Protein content of mouse 32D myeloid progenitor cells expressing a truncated Q741x G-CSF receptor after brief G-CSF stimulation (rows 1–346 of 1039)

32D is an interleukin-3-dependent mouse myeloid progenitor cell line from bone marrow. These cells were transduced with a retrovirus carrying a G-CSF receptor truncated at position 741 (Q741x), along with GFP. This truncation removes the C-terminal part of the receptor's cytoplasmic tail and resembles mutations seen in severe congenital neutropenia that progresses to acute myeloid leukemia. Cells were serum-starved for 6 hours and stimulated with G-CSF for 15 minutes before lysis.

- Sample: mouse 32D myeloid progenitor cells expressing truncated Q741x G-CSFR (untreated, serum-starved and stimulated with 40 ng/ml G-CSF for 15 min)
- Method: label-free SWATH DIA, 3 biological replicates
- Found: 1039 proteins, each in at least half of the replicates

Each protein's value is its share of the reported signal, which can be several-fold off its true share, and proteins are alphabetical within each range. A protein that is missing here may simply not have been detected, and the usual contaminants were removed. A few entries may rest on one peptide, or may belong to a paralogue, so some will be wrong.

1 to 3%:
Gene	Name
Actb	Actin, cytoplasmic 1
Atp5f1a	ATP synthase F(1) complex subunit alpha, mitochondrial
Atp5f1b	ATP synthase F(1) complex catalytic subunit beta, mitochondrial
Cltc	Clathrin heavy chain 1
Eef1a1	Elongation factor 1-alpha 1
Ftl1	Ferritin light chain 1
H4c1	Histone H4
Lcp1	Plastin-2
Ldha	L-lactate dehydrogenase A chain
Mdh2	Malate dehydrogenase, mitochondrial
Myh9	Myosin-9
Ncl	Nucleolin
Pkm	Pyruvate kinase PKM

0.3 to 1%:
Gene	Protein name
Aldh2	Aldehyde dehydrogenase, mitochondrial
Anxa5	Annexin A5
Anxa6	Annexin A6
Calr	Calreticulin
Cct3	T-complex protein 1 subunit gamma
Cfl1	Cofilin-1
Cs	Citrate synthase, mitochondrial
Ddx5	Probable ATP-dependent RNA helicase DDX5
Eef1g	Elongation factor 1-gamma
Eef2	Elongation factor 2
Eno1	Alpha-enolase
Ero1a	ERO1-like protein alpha
Fermt3	Fermitin family homolog 3
Gapdh	Glyceraldehyde-3-phosphate dehydrogenase
Gdi2	Rab GDP dissociation inhibitor beta
Gpx1	Glutathione peroxidase 1
Gsto1	Glutathione S-transferase omega-1
Hnrnpk	Heterogeneous nuclear ribonucleoprotein K
Hsp90aa1	Heat shock protein HSP 90-alpha
Hsp90ab1	Heat shock protein HSP 90-beta
Hsp90b1	Endoplasmin
Hspa5	Endoplasmic reticulum chaperone BiP
Hspa8	Heat shock cognate 71 kDa protein
Iqgap1	Ras GTPase-activating-like protein IQGAP1
Lgals1	Galectin-1
Lonp1	Lon protease homolog, mitochondrial
P4hb	Protein disulfide-isomerase
Pcbp1	Poly(rC)-binding protein 1
Pdia3	Protein disulfide-isomerase A3
Phb1	Prohibitin 1
Phb2	Prohibitin-2
Phgdh	D-3-phosphoglycerate dehydrogenase
Por	NADPH--cytochrome P450 reductase
Ppia	Peptidyl-prolyl cis-trans isomerase A
Prdx1	Peroxiredoxin-1
Rab11b	Ras-related protein Rab-11B
Rack1	Small ribosomal subunit protein RACK1
Rcc2	Protein RCC2
Rpl27a	Large ribosomal subunit protein uL15
Rpl4	Large ribosomal subunit protein uL4
Rpl7	Large ribosomal subunit protein uL30
Rpn1	Dolichyl-diphosphooligosaccharide--protein glycosyltransferase subunit 1
Rps18	Small ribosomal subunit protein uS13
Rps3	Small ribosomal subunit protein uS3
Rps9	Small ribosomal subunit protein uS4
Slc25a5	ADP/ATP translocase 2
Tgm2	Protein-glutamine gamma-glutamyltransferase 2
Tkt	Transketolase
Tln1	Talin-1
Tpi1	Triosephosphate isomerase
Vat1	Synaptic vesicle membrane protein VAT-1 homolog
Vdac2	Non-selective voltage-gated ion channel VDAC2
Vim	Vimentin
Wars1	Tryptophan--tRNA ligase, cytoplasmic

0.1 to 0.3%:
Gene	Description
Aars1	Alanine--tRNA ligase, cytoplasmic
Aco2	Aconitate hydratase, mitochondrial
Acot7	Cytosolic acyl coenzyme A thioester hydrolase
Alad	Delta-aminolevulinic acid dehydratase
Anp32b	Acidic leucine-rich nuclear phosphoprotein 32 family member B
Arhgdib	Rho GDP-dissociation inhibitor 2
Arpc4	Actin-related protein 2/3 complex subunit 4
Atic	Bifunctional purine biosynthesis protein ATIC
Atp5mf	ATP synthase F(0) complex subunit f, mitochondrial
Atp5po	ATP synthase peripheral stalk subunit OSCP, mitochondrial
Atp6v1a	V-type proton ATPase catalytic subunit A
Avil	Advillin
Cand1	Cullin-associated NEDD8-dissociated protein 1
Cct2	T-complex protein 1 subunit beta
Cct4	T-complex protein 1 subunit delta
Cct8	T-complex protein 1 subunit theta
Cisd2	CDGSH iron-sulfur domain-containing protein 2
Comt	Catechol O-methyltransferase
Copa	Coatomer subunit alpha
Creg1	Protein CREG1
Ctsc	Dipeptidyl peptidase 1
Dars1	Aspartate--tRNA ligase, cytoplasmic
Ddost	Dolichyl-diphosphooligosaccharide--protein glycosyltransferase 48 kDa subunit
Ddx1	ATP-dependent RNA helicase DDX1
Ddx3x	ATP-dependent RNA helicase DDX3X
Ddx6	Probable ATP-dependent RNA helicase DDX6
Dhx9	ATP-dependent RNA helicase A
Dld	Dihydrolipoyl dehydrogenase, mitochondrial
Dync1h1	Cytoplasmic dynein 1 heavy chain 1
Eef1d	Elongation factor 1-delta
Ehd4	EH domain-containing protein 4
Eif3a	Eukaryotic translation initiation factor 3 subunit A
Eif3c	Eukaryotic translation initiation factor 3 subunit C
Eif4a1	Eukaryotic initiation factor 4A-I
Eprs1	Bifunctional glutamate/proline--tRNA ligase
Esyt1	Extended synaptotagmin-1
Etf1	Eukaryotic peptide chain release factor subunit 1
Etfa	Electron transfer flavoprotein subunit alpha, mitochondrial
Etfb	Electron transfer flavoprotein subunit beta
Farsb	Phenylalanine--tRNA ligase beta subunit
Fasn	Fatty acid synthase
Fbl	rRNA 2'-O-methyltransferase fibrillarin
Flna	Filamin-A
Fubp1	Far upstream element-binding protein 1
G6pdx	Glucose-6-phosphate 1-dehydrogenase X
Gars1	Glycine--tRNA ligase
Glud1	Glutamate dehydrogenase 1, mitochondrial
Gnai2	Guanine nucleotide-binding protein G(i) subunit alpha-2
Got1	Aspartate aminotransferase, cytoplasmic
H1-5	Histone H1.5
Hic2	Hypermethylated in cancer 2 protein
Hk1	Hexokinase-1
Hnrnpa2b1	Heterogeneous nuclear ribonucleoproteins A2/B1
Hnrnpc	Heterogeneous nuclear ribonucleoproteins C1/C2
Hprt1	Hypoxanthine-guanine phosphoribosyltransferase
Hspa9	Stress-70 protein, mitochondrial
Hspd1	60 kDa heat shock protein, mitochondrial
Hspe1	10 kDa heat shock protein, mitochondrial
Iars1	Isoleucine--tRNA ligase, cytoplasmic
Idh3a	Isocitrate dehydrogenase [NAD] subunit alpha, mitochondrial
Itga2b	Integrin alpha-IIb
Itgam	Integrin alpha-M
Itgb3	Integrin beta-3
Kars1	Lysine--tRNA ligase
Khsrp	Far upstream element-binding protein 2
Lars1	Leucine--tRNA ligase, cytoplasmic
Lrrc59	Leucine-rich repeat-containing protein 59
Man2b1	Lysosomal alpha-mannosidase
Mbnl1	Muscleblind-like protein 1
Mcm2	DNA replication licensing factor MCM2
Mcm5	DNA replication licensing factor MCM5
Mcm7	DNA replication licensing factor MCM7
Mdh1	Malate dehydrogenase, cytoplasmic
Mthfd1l	Monofunctional C1-tetrahydrofolate synthase, mitochondrial
Nars1	Asparagine--tRNA ligase, cytoplasmic
Nsf	Vesicle-fusing ATPase
Pa2g4	Proliferation-associated protein 2G4
Pabpc1	Polyadenylate-binding protein 1
Pafah1b2	Platelet-activating factor acetylhydrolase IB subunit alpha2
Pcbp2	Poly(rC)-binding protein 2
Pcna	Proliferating cell nuclear antigen
Pdcd6ip	Programmed cell death 6-interacting protein
Pdia6	Protein disulfide-isomerase A6
Pebp1	Phosphatidylethanolamine-binding protein 1
Pnp	Purine nucleoside phosphorylase
Ppib	Peptidyl-prolyl cis-trans isomerase B
Ppp2ca	Serine/threonine-protein phosphatase 2A catalytic subunit alpha isoform
Prdx3	Thioredoxin-dependent peroxide reductase, mitochondrial
Prdx5	Peroxiredoxin-5, mitochondrial
Prdx6	Peroxiredoxin-6
Psmb8	Proteasome subunit beta type-8
Psmd2	26S proteasome non-ATPase regulatory subunit 2
Psmd8	26S proteasome non-ATPase regulatory subunit 8
Psme1	Proteasome activator complex subunit 1
Ptprc	Receptor-type tyrosine-protein phosphatase C
Rab5c	Ras-related protein Rab-5C
Rab6a	Ras-related protein Rab-6A
Rab7a	Ras-related protein Rab-7a
Rac2	Ras-related C3 botulinum toxin substrate 2
Ran	GTP-binding nuclear protein Ran
Rars1	Arginine--tRNA ligase, cytoplasmic
Rnh1	Ribonuclease inhibitor
Rpl13	Large ribosomal subunit protein eL13
Rpl13a	Large ribosomal subunit protein uL13
Rpl14	Large ribosomal subunit protein eL14
Rpl18	Large ribosomal subunit protein eL18
Rpl24	Large ribosomal subunit protein eL24
Rpl26	Large ribosomal subunit protein uL24
Rpl30	Large ribosomal subunit protein eL30
Rpl7a	Large ribosomal subunit protein eL8
Rpl9	Large ribosomal subunit protein uL6
Rplp0	Large ribosomal subunit protein uL10
Rplp2	Large ribosomal subunit protein P2
Rps10	Small ribosomal subunit protein eS10
Rps13	Small ribosomal subunit protein uS15
Rps15a	Small ribosomal subunit protein uS8
Rps2	Small ribosomal subunit protein uS5
Rps23	Small ribosomal subunit protein uS12
Rps28	Small ribosomal subunit protein eS28
Rps3a	Small ribosomal subunit protein eS1
Rps4x	Small ribosomal subunit protein eS4
Rps8	Small ribosomal subunit protein eS8
Rpsa	Small ribosomal subunit protein uS2
Sars1	Serine--tRNA ligase, cytoplasmic
Serpinb1a	Leukocyte elastase inhibitor A
Sf3b3	Splicing factor 3B subunit 3
Slc25a11	Mitochondrial 2-oxoglutarate/malate carrier protein
Slc25a4	ADP/ATP translocase 1
Snd1	Staphylococcal nuclease domain-containing protein 1
Srm	Spermidine synthase
Srsf1	Serine/arginine-rich splicing factor 1
Srsf3	Serine/arginine-rich splicing factor 3
Srsf7	Serine/arginine-rich splicing factor 7
St13	Hsc70-interacting protein
Stip1	Stress-induced-phosphoprotein 1
Stt3a	Dolichyl-diphosphooligosaccharide--protein glycosyltransferase subunit STT3A
Syncrip	Heterogeneous nuclear ribonucleoprotein Q
Tcp1	T-complex protein 1 subunit alpha
Tuba1b	Tubulin alpha-1B chain
Vars1	Valine--tRNA ligase
Vcp	Transitional endoplasmic reticulum ATPase
Vdac1	Non-selective voltage-gated ion channel VDAC1
Vdac3	Non-selective voltage-gated ion channel VDAC3
Ywhae	14-3-3 protein epsilon
Ywhaz	14-3-3 protein zeta/delta

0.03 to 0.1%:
Gene name	Description
Aacs	Acetoacetyl-CoA synthetase
Acaa2	3-ketoacyl-CoA thiolase, mitochondrial
Acat1	Acetyl-CoA acetyltransferase, mitochondrial
Acot2	Acyl-coenzyme A thioesterase 2, mitochondrial
Adsl	Adenylosuccinate lyase
Adss2	Adenylosuccinate synthetase isozyme 2
Ahcy	Adenosylhomocysteinase
Aldh18a1	Delta-1-pyrroline-5-carboxylate synthase
Aldh9a1	4-trimethylaminobutyraldehyde dehydrogenase
Anxa2	Annexin A2
Anxa3	Annexin A3
Anxa4	Annexin A4
Api5	Apoptosis inhibitor 5
Arf1	ADP-ribosylation factor 1
Atp1a1	Sodium/potassium-transporting ATPase subunit alpha-1
Atp2a3	Sarcoplasmic/endoplasmic reticulum calcium ATPase 3
Blvra	Biliverdin reductase A
Bub3	Mitotic checkpoint protein BUB3
Cad	Multifunctional protein CAD
Canx	Calnexin
Capzb	F-actin-capping protein subunit beta
Cct5	T-complex protein 1 subunit epsilon
Cct7	T-complex protein 1 subunit eta
Clic1	Chloride intracellular channel protein 1
Cmpk1	UMP-CMP kinase
Cndp2	Cytosolic non-specific dipeptidase
Copb2	Coatomer subunit beta'
Cops2	COP9 signalosome complex subunit 2
Coro1a	Coronin-1A
Cyrib	CYFIP-related Rac1 interactor B
Dad1	Dolichyl-diphosphooligosaccharide--protein glycosyltransferase subunit DAD1
Ddx21	Nucleolar RNA helicase 2
Dlst	Dihydrolipoyllysine-residue succinyltransferase component of 2-oxoglutarate dehydrogenase complex, mitochondrial
Dnaja1	DnaJ homolog subfamily A member 1
Dynll2	Dynein light chain 2, cytoplasmic
Eif2s2	Eukaryotic translation initiation factor 2 subunit 2
Eif2s3x	Eukaryotic translation initiation factor 2 subunit 3, X-linked
Eif3e	Eukaryotic translation initiation factor 3 subunit E
Eif3m	Eukaryotic translation initiation factor 3 subunit M
Eif4a3	Eukaryotic initiation factor 4A-III
Eif5a	Eukaryotic translation initiation factor 5A-1
Eml2	Echinoderm microtubule-associated protein-like 2
Fen1	Flap endonuclease 1
Fut8	Alpha-(1,6)-fucosyltransferase
Glo1	Lactoylglutathione lyase
Gpi	Glucose-6-phosphate isomerase
Gsr	Glutathione reductase, mitochondrial
Hadhb	Trifunctional enzyme subunit beta, mitochondrial
Hexa	Beta-hexosaminidase subunit alpha
Hnrnpab	Heterogeneous nuclear ribonucleoprotein A/B
Hnrnpu	Heterogeneous nuclear ribonucleoprotein U
Hsd17b4	Peroxisomal multifunctional enzyme type 2
Hspa4	Heat shock 70 kDa protein 4
Ilf2	Interleukin enhancer-binding factor 2
Immt	MICOS complex subunit Mic60
Impa1	Inositol monophosphatase 1
Lamp2	Lysosome-associated membrane glycoprotein 2
Lap3	Cytosol aminopeptidase
Lman2	Vesicular integral-membrane protein VIP36
Lta4h	Leukotriene A-4 hydrolase
Man2b2	Epididymis-specific alpha-mannosidase
Mlec	Malectin
Msn	Moesin
Mybbp1a	Myb-binding protein 1A
Naca	Nascent polypeptide-associated complex subunit alpha, muscle-specific form
Napsa	Napsin-A
Ncstn	Nicastrin
Ndufa10	NADH dehydrogenase [ubiquinone] 1 alpha subcomplex subunit 10, mitochondrial
Ndufs1	NADH-ubiquinone oxidoreductase 75 kDa subunit, mitochondrial
Npc2	NPC intracellular cholesterol transporter 2
Ola1	Obg-like ATPase 1
Osbpl8	Oxysterol-binding protein-related protein 8
Padi4	Protein-arginine deiminase type-4
Pafah1b1	Platelet-activating factor acetylhydrolase IB subunit beta
Pdha1	Pyruvate dehydrogenase E1 component subunit alpha, somatic form, mitochondrial
Pdia4	Protein disulfide-isomerase A4
Pdlim5	PDZ and LIM domain protein 5
Pfas	Phosphoribosylformylglycinamidine synthase
Pfkp	ATP-dependent 6-phosphofructokinase, platelet type
Pgd	6-phosphogluconate dehydrogenase, decarboxylating
Pgk1	Phosphoglycerate kinase 1
Pgls	6-phosphogluconolactonase
Ppa1	Inorganic pyrophosphatase
Psma3	Proteasome subunit alpha type-3
Psma4	Proteasome subunit alpha type-4
Psma6	Proteasome subunit alpha type-6
Psmb1	Proteasome subunit beta type-1
Psmb2	Proteasome subunit beta type-2
Psmd11	26S proteasome non-ATPase regulatory subunit 11
Psmd14	26S proteasome non-ATPase regulatory subunit 14
Psmd3	26S proteasome non-ATPase regulatory subunit 3
Ptpn6	Tyrosine-protein phosphatase non-receptor type 6
Rab2a	Ras-related protein Rab-2A
Rangap1	Ran GTPase-activating protein 1
Rbmxl1	RNA binding motif protein, X-linked-like-1
Rpl17	Large ribosomal subunit protein uL22
Rpl18a	Large ribosomal subunit protein eL20
Rpl22	Large ribosomal subunit protein eL22
Rpl27	Large ribosomal subunit protein eL27
Rpl36	Large ribosomal subunit protein eL36
Rpl6	Large ribosomal subunit protein eL6
Rps12	Small ribosomal subunit protein eS12
Rps14	Small ribosomal subunit protein uS11
Rps19	Small ribosomal subunit protein eS19
Rps25	Small ribosomal subunit protein eS25
Rps7	Small ribosomal subunit protein eS7
Rraga	Ras-related GTP-binding protein A
Ruvbl1	RuvB-like 1
Ruvbl2	RuvB-like 2
Sdhb	Succinate dehydrogenase [ubiquinone] iron-sulfur subunit, mitochondrial
Selenbp1	Methanethiol oxidase
Septin9	Septin-9
Sf3b1	Splicing factor 3B subunit 1
Sh3bgrl	Adapter Sh3bgrl
Slc18a2	Synaptic vesicular amine transporter
Slc25a1	Tricarboxylate transport protein, mitochondrial
Snrnp200	U5 small nuclear ribonucleoprotein 200 kDa helicase
Snrpn	Small nuclear ribonucleoprotein-associated protein N
Sod1	Superoxide dismutase [Cu-Zn]
Sptan1	Spectrin alpha chain, non-erythrocytic 1
Srsf10	Serine/arginine-rich splicing factor 10
Ssb	Lupus La protein homolog
Tardbp	TAR DNA-binding protein 43
Tars1	Threonine--tRNA ligase 1, cytoplasmic
Tfrc	Transferrin receptor protein 1
Tmed10	Transmembrane emp24 domain-containing protein 10
Tpt1	Translationally-controlled tumor protein
Trap1	Heat shock protein 75 kDa, mitochondrial
Tuba4a	Tubulin alpha-4A chain
Txn	Thioredoxin
Ube2n	Ubiquitin-conjugating enzyme E2 N
Usp5	Ubiquitin carboxyl-terminal hydrolase 5
Vps35	Vacuolar protein sorting-associated protein 35
Vps4b	Vacuolar protein sorting-associated protein 4B

Histone H4, actin, clathrin heavy chain, glycolytic enzymes and ER chaperones dominate the list, typical of a cultured hematopoietic line. Transglutaminase 2 (Tgm2) and vimentin are also among the more abundant proteins. The cells are a sorted, transduced population, not a separately catalogued line.